== Gns, SD21168p, Drosophila melanogaster ==

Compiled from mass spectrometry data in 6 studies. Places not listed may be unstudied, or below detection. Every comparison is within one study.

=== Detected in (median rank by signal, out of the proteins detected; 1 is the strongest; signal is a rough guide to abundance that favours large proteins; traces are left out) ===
S2R+ cells — no. 2800 of 4200 (1 study)
testis — no. 3500 of 5700 (1 study)
head — no. 3600 of 5500 (2 studies, 2700 to 4600)
prepupa — no. 4300 of 6900 (1 study)

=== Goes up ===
POLγ exonuclease-deficient mtDNA mutator vs tamas wild-type control, in whole third instar Drosophila melanogaster larvae: 2.8-fold (n=4)
Fl(2)d knockdown vs lacZ control knockdown, in Drosophila S2R+ cells: 2-fold (n=4)

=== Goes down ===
heterozygous atg2 mutation vs mtDNA mutator alone, in whole third instar Drosophila melanogaster larvae: 2-fold (n=4)